CASK, Peripheral plasma membrane protein CASK in Homo sapiens [O14936] (entries 1 to 240 of 720)

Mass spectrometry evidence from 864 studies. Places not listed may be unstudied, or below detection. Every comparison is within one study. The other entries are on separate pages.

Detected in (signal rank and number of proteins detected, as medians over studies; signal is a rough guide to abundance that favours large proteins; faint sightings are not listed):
• soleus muscle	#160 of 5800 (1 study)
• KM12SM cells	#280 of 6700 (1 study)
• renal proximal tubular epithelial cells (Homo sapiens with BK polyomavirus)	#290 of 7500 (1 study)
• renal proximal tubular epithelial cells	#310 of 7500 (1 study)
• urothelial tumoroids	#230 of 3800 (1 study)
• KM12C cells	#330 of 6800 (1 study)
• iPSC-derived neural cells	#470 of 8300 (1 study)
• HCCLM3 cells	#400 of 5800 (1 study)
• iPSC-derived neuronal cells	#490 of 7600 (1 study)
• hippocampal graft (Homo sapiens with Mus musculus)	#510 of 7600 (1 study)
• LGG275 astrocytoma cells	#450 of 5300 (1 study)
• urothelial tumor cells	#380 of 3700 (1 study)
• D283 Med cells	#620 of 9600 (1 study)
• proximal tubular epithelial cells	#520 of 6400 (1 study)
• cortical organoids	#490 of 4900 (4 studies, 350 to 920)
• LS180 cells	#740 of 11000 (1 study)
• iPSC-derived retinal pigment epithelium	#670 of 7600 (1 study)
• intestinal epithelial cell monolayers	#570 of 5500 (1 study)
• MRC-5 cells	#670 of 5900 (1 study)
• enteroids	#750 of 6300 (1 study)
• induced hepatocytes	#720 of 5900 (1 study)
• articular chondrocytes	#860 of 7200 (1 study)
• MRC-5 cells (Homo sapiens with Simian adenovirus Y25 with Severe acute respiratory syndrome coronavirus 2)	#790 of 5900 (1 study)
• midbrain organoids	#680 of 4400 (2 studies, 620 to 750)
• kidney tubular epithelial cells	#1000 of 9200 (1 study)
• SaOS-2 cells	#870 of 7000 (1 study)
• prefrontal cortex	#970 of 8500 (1 study)
• valve interstitial cells	#960 of 7600 (1 study)
• induced neurons	#850 of 5900 (5 studies, 600 to 1400)
• entorhinal cortex	#770 of 4800 (1 study)
• cartilage chondrocytes	#630 of 3100 (1 study)
• kidney tubulointerstitium	#930 of 6800 (1 study)
• brain organoids (Homo sapiens with Oropouche virus)	#840 of 5200 (1 study)
• perirhinal cortex	#820 of 4900 (1 study)
• pluripotent stem cell-derived neurons	#750 of 4100 (1 study)
• craniopharyngioma	#710 of 3600 (1 study)
• patient-derived tumoroids	#970 of 6600 (1 study)
• astrocytes	#890 of 5600 (1 study)
• urothelial cells	#1000 of 7500 (1 study)
• pancreatic neuroendocrine neoplasm	#1000 of 7000 (1 study)
• MCF7 and T47D cells	#1000 of 7400 (1 study)
• JHOC-5 cells	#1000 of 6900 (2 studies, 960 to 1100)
• ARPE-19 cells	#990 of 6600 (2 studies, 830 to 1200)
• CA1 region of hippocampus	#900 of 5300 (1 study)
• hippocampus	#810 of 4200 (3 studies, 700 to 1200)
• organotypic epidermis	#1000 of 6700 (1 study)
• cerebellum	#780 of 3700 (5 studies, 620 to 1600)
• Huh7 cells (Homo sapiens with MERS coronavirus)	#1100 of 6900 (1 study)
• lentoid bodies	#1200 of 8700 (1 study)
• urothelial cells (Homo sapiens with BK polyomavirus)	#1100 of 7500 (1 study)
• Huh7 cells (Homo sapiens with SARS coronavirus)	#1100 of 6500 (1 study)
• N/TERT-1 keratinocytes	#1100 of 6900 (1 study)
• iPSC-derived neurons	#1100 of 6800 (6 studies, 590 to 2500)
• SK-BR-3 cells	#1000 of 5600 (1 study)
• astrocytes (Homo sapiens with Human immunodeficiency virus 1 with Severe acute respiratory syndrome coronavirus 2)	#1000 of 5600 (1 study)
• low-grade serous ovarian carcinoma cell lines	#1000 of 5500 (1 study)
• retinal pigment epithelium	#1200 of 7100 (1 study)
• astrocytes (Homo sapiens with Severe acute respiratory syndrome coronavirus 2)	#1100 of 5600 (1 study)
• colorectal cancer organoids	#1200 of 6200 (3 studies, 910 to 1500)
• Calu-3 cells	#1300 of 7400 (2 studies, 890 to 1700)
• HaCaT cells	#1200 of 5800 (5 studies, 830 to 1900)
• Calu-3 cells (Homo sapiens with Severe acute respiratory syndrome coronavirus 2)	#1300 of 7400 (4 studies, 900 to 1800)
• gastric cancer cell lines	#1300 of 7500 (1 study)
• cultured adipocytes	#1200 of 6000 (1 study)
• metastatic pancreatic ductal adenocarcinoma tumor	#1300 of 7000 (1 study)
• Ewing sarcoma cells	#1300 of 7300 (1 study)
• Flp-In T-REx 293 cells	#1400 of 8300 (1 study)
• Capan-2 cells	#1100 of 4900 (1 study)
• HaCaT cells (Homo sapiens with Human alphaherpesvirus 1)	#1200 of 5800 (1 study)
• cerebral cortex	#1200 of 5500 (5 studies, 820 to 1500)
• cerebral organoids	#1200 of 5700 (8 studies, middle half 930 to 1400)
• iPSC-derived cardioids	#1100 of 4600 (1 study)
• QH cells	#950 of 3500 (1 study)
• kidney cortex	#1100 of 4600 (2 studies, 890 to 1300)
• Caco-2 cells	#1100 of 4900 (6 studies, 730 to 1900)
• skin tumor	#1300 of 6500 (1 study)
• SW1463 cells	#1500 of 8600 (1 study)
• colon organoids	#950 of 3300 (3 studies, 390 to 1700)
• Caco-2 cells (Homo sapiens with Severe acute respiratory syndrome coronavirus 2)	#1200 of 5100 (4 studies, 760 to 2500)
• frontal lobe	#890 of 3000 (1 study)
• hESC-derived organoids	#1400 of 7200 (1 study)
• iPSC-derived cortical neurons	#1200 of 5500 (2 studies, 200 to 2300)
• HUVEC-CS cells	#1300 of 5900 (1 study)
• Huh7 cells (Homo sapiens with Severe acute respiratory syndrome coronavirus 2)	#1500 of 7600 (1 study)
• choroid plexus organoids	#1300 of 6300 (1 study)
• tumor	#1300 of 6200 (1 study)
• SNU-423 cells	#1400 of 6600 (1 study)
• iPSC-derived midbrain dopaminergic neurons	#1400 of 6800 (2 studies, 1300 to 1600)
• kidney tubules	#1200 of 5000 (1 study)
• pancreatic tumor	#1500 of 7600 (3 studies, 1100 to 2000)
• glioma stem cells	#1500 of 7000 (3 studies, 1200 to 1800)
• HPAC cells	#1400 of 6100 (1 study)
• BT-20 cells	#1400 of 6000 (2 studies, 800 to 2000)
• A549 cells (Homo sapiens with Simian adenovirus Y25 with Severe acute respiratory syndrome coronavirus 2)	#1500 of 6400 (1 study)
• induced pluripotent stem cells	#1600 of 7800 (13 studies, middle half 1400 to 2300)
• GP2d cells	#1400 of 6200 (1 study)
• Huh1 cells	#1400 of 5900 (2 studies, 810 to 2000)
• iPSC-derived dopaminergic neurons	#1700 of 8800 (1 study)
• intestinal organoid monolayers (Homo sapiens with microbial community)	#1500 of 6300 (1 study)
• pancreas	#1200 of 4500 (5 studies, 990 to 1500)
• 1BR3-hTERT cells	#1600 of 7400 (1 study)
• subplate	#540 of 830 (1 study)
• cytotrophoblast progenitor cells	#1000 of 2900 (1 study)
• iPSC-derived astrocytes (Homo sapiens with JC polyomavirus)	#1600 of 7600 (1 study)
• nasal mucosa	#1200 of 4000 (1 study)
• differentiated neural progenitor cells	#1500 of 5900 (1 study)
• pancreatic stroma	#1400 of 5300 (1 study)
• stem cell-derived cerebral organoids	#1400 of 5600 (1 study)
• PeTa cells	#1200 of 3700 (1 study)
• CHLA-266 cells	#1000 of 2700 (1 study)
• temporal cortex	#1300 of 4800 (2 studies)
• medulloblastoma	#1700 of 7700 (2 studies, 1600 to 1800)
• OE33 cells	#1200 of 3700 (1 study)
• intestine	#980 of 2600 (1 study)
• embryonic stem cells	#1600 of 7200 (5 studies, 920 to 3200)
• BT-549 cells	#1600 of 7000 (3 studies, 1200 to 2000)
• 1321N1 cells	#2000 of 11000 (1 study)
• medulloblastoma tumor	#1800 of 8300 (1 study)
• TT cells	#1800 of 8100 (1 study)
• iPSC-derived cardiomyocytes	#1600 of 6200 (5 studies, 1100 to 2900)
• pancreatic duct-like organoids	#1400 of 5200 (2 studies)
• Ishikawa cells	#1500 of 5400 (2 studies, 1400 to 1600)
• KM12L4a cells	#1500 of 5600 (1 study)
• SK-HEP-1 cells	#1200 of 3600 (1 study)
• pancreatic islets	#1400 of 4700 (3 studies, 1300 to 3100)
• colon mucosa	#1200 of 3700 (4 studies, 1100 to 1500)
• Purkinje cells	#1200 of 3400 (1 study)
• Hep3B2.1-7 cells	#1600 of 6600 (1 study)
• KCNR cells	#1900 of 8700 (1 study)
• hepatocyte-like cells	#1200 of 3300 (1 study)
• MFM223 and MDA-MB-231 cells	#1700 of 6900 (1 study)
• pancreatic tumor epithelium	#1100 of 3200 (1 study)
• synovial membrane	#1700 of 7000 (1 study)
• 293T cells (Homo sapiens with Severe acute respiratory syndrome coronavirus 2)	#1800 of 7600 (1 study)
• iPSC-derived myoblasts	#1600 of 5700 (1 study)
• ovarian tumor	#1800 of 7300 (3 studies, 1700 to 3100)
• cerebellar cortex	#800 of 1500 (1 study)
• embryoid bodies	#1800 of 7200 (1 study)
• brainstem	#1300 of 4000 (1 study)
• A549-hACE2 cells (Homo sapiens with Severe acute respiratory syndrome coronavirus 2)	#1700 of 6700 (1 study)
• T47D cells	#1500 of 5200 (6 studies, 1000 to 3500)
• A549-hACE2 cells	#1700 of 6700 (1 study)
• cultured breast cell line	#1800 of 6900 (1 study)
• cancer-associated fibroblasts	#1700 of 6700 (2 studies, 1000 to 2400)
• meningioma	#700 of 1100 (1 study)
• substantia nigra	#1500 of 5000 (2 studies, 1400 to 1600)
• SNU-C5 cells (Homo sapiens with Escherichia coli)	#2000 of 9100 (1 study)
• MDA-MB-231-LM2 cells	#1600 of 5600 (1 study)
• dorsolateral prefrontal cortex	#1200 of 2800 (1 study)
• Huh7 cells	#1800 of 7300 (10 studies, middle half 1000 to 2800)
• kidney	#1400 of 3900 (5 studies, 800 to 1700)
• right atrial appendage	#1400 of 3900 (1 study)
• HepaRG cells	#1000 of 2200 (3 studies, 760 to 1300)
• C3A cells	#1300 of 3400 (1 study)
• olfactory bulb	#1200 of 3000 (2 studies)
• RD cells	#1900 of 7700 (2 studies, 1700 to 2200)
• RCC4 cells	#1800 of 6300 (1 study)
• KYSE-270 cells	#2000 of 8300 (1 study)
• RT-112 cells	#1100 of 2600 (1 study)
• white matter	#1400 of 3600 (3 studies, 580 to 1400)
• NCI-H1975 cells	#1700 of 5500 (2 studies, 1400 to 1900)
• esophagus	#1700 of 5800 (3 studies, 1300 to 1900)
• iPSC-derived astrocytes	#1900 of 6800 (4 studies, 670 to 2500)
• ileum	#1300 of 3500 (1 study)
• NCI-H660 cells	#2200 of 9500 (1 study)
• neural stem cell spheroids	#1200 of 2600 (1 study)
• stem cell-derived islets	#1600 of 4700 (1 study)
• SNU-C5 cells	#2000 of 8000 (1 study)
• liver metastasis	#1900 of 7000 (1 study)
• KM12 cells	#1700 of 5500 (2 studies, 1300 to 2100)
• ovarian carcinoma	#1500 of 4400 (1 study)
• iPSC-derived cardiac cells	#1900 of 6800 (1 study)
• RH36 cells	#1500 of 4300 (1 study)
• mesangial cells	#1900 of 6800 (1 study)
• colorectal adenoma	#1700 of 5200 (2 studies, 1600 to 1800)
• breast tumor	#1600 of 4600 (5 studies, 1300 to 3200)
• iris	#1200 of 2800 (1 study)
• PSN1 cells	#2200 of 8900 (1 study)
• glioblastoma tumor	#1300 of 3100 (1 study)
• medulla oblongata	#1300 of 2900 (1 study)
• 786-O cells	#1100 of 2200 (1 study)
• colon	#1600 of 4400 (6 studies, 1100 to 2100)
• pancreatic tumor stroma	#1000 of 1900 (1 study)
• dental pulp stem cells	#1600 of 4400 (1 study)
• iPS cells	#1600 of 4300 (3 studies, 1600 to 2300)
• KBM-7 cells	#2100 of 7500 (1 study)
• adrenal gland	#1900 of 6300 (3 studies, 1900 to 2400)
• GSC456 glioblastoma stem cells	#2000 of 7000 (1 study)
• brain	#1700 of 4700 (5 studies, 890 to 1900)
• keratinocytes	#1500 of 4000 (2 studies, 500 to 2600)
• pancreatic cancer cells	#1900 of 6300 (3 studies, 1300 to 4600)
• NB1 cells	#2200 of 8300 (2 studies, 2200 to 2300)
• prostate cancer cells	#2200 of 8400 (2 studies, 760 to 3700)
• SW620 cells	#2000 of 6700 (4 studies, 430 to 2900)
• glioblastoma stem cells	#1300 of 2900 (2 studies, 1200 to 1500)
• T-REx-293 cells	#2100 of 7100 (2 studies, 1800 to 2300)
• LNCaP AI cells	#2000 of 6700 (1 study)
• 293T cells	#1800 of 5400 (2 studies)
• dermal fibroblasts	#1900 of 5800 (6 studies, 1500 to 3500)
• BT-474 cells	#1900 of 5800 (4 studies, 970 to 4200)
• GAMG cells	#2100 of 7000 (2 studies, 1400 to 2700)
• MCF-7 cells	#2000 of 6400 (21 studies, middle half 1300 to 2600)
• SUM159PT cells	#1900 of 5600 (3 studies, 1000 to 2400)
• glioblastoma cells	#1800 of 5000 (6 studies, 1200 to 3100)
• SU.86.86 cells	#2200 of 7900 (1 study)
• diffuse intrinsic pontine glioma cells	#1300 of 2600 (1 study)
• frontal cortex	#1500 of 3700 (5 studies, 970 to 1800)
• MAST109 cells	#2300 of 8700 (1 study)
• A431 cells	#2200 of 7900 (3 studies, 1700 to 3600)
• MDA-MB-231 cells	#1900 of 5600 (21 studies, middle half 1600 to 2400)
• LM2 cells	#2200 of 7400 (1 study)
• ovarian clear cell carcinoma cells	#2000 of 6100 (1 study)
• jejunal enterocytes	#2000 of 6200 (1 study)
• LS174T cells	#1700 of 4700 (2 studies, 1200 to 2300)
• high-grade glioma	#1500 of 3500 (2 studies, 1100 to 1900)
• bronchial epithelial cells (Homo sapiens with Severe acute respiratory syndrome coronavirus 2)	#1900 of 5400 (1 study)
• breast	#2100 of 6600 (2 studies, 1700 to 2400)
• SK-MEL-28 cells	#2700 of 11000 (1 study)
• heart left ventricle	#1900 of 5300 (2 studies, 200 to 3500)
• HEK293 cells	#2100 of 6600 (39 studies, middle half 1500 to 2400)
• synovial fibroblasts	#2000 of 6000 (1 study)
• placenta barrier model	#2200 of 7000 (1 study)
• DAOY cells	#2200 of 7000 (1 study)
• bronchial epithelial cells	#1900 of 5500 (1 study)
• MCF7-TR cells	#1500 of 3100 (1 study)
• granulosa cells	#1700 of 4000 (4 studies, 1200 to 2900)
• HEK293 Flp-In cells	#2400 of 8400 (1 study)
• bronchial epithelial cells (Homo sapiens with Severe acute respiratory syndrome-related coronavirus)	#1900 of 5400 (1 study)
• podocytes	#1400 of 2700 (2 studies, 1100 to 1600)
• oral squamous cell carcinoma	#1800 of 4600 (1 study)
• exocrine pancreas	#2000 of 5800 (2 studies, 1600 to 2400)
• nasal epithelium ALI culture (Homo sapiens with Severe acute respiratory syndrome coronavirus 2)	#1800 of 4300 (1 study)
• liver	#1900 of 4800 (16 studies, middle half 1500 to 2300)
• thyroid	#1200 of 1900 (1 study)
• SW480 cells	#2200 of 6900 (7 studies, 650 to 4200)
• H4 cells	#1900 of 5100 (1 study)
• SK-OV-3 cells	#1900 of 4800 (3 studies, 1000 to 2200)
• bone marrow mesenchymal stromal cells	#1900 of 4800 (2 studies)
• SK-N-BE(2) cells (Homo sapiens with Human alphaherpesvirus 3)	#2000 of 5600 (1 study)
• HFFF2 cells	#2200 of 6700 (1 study)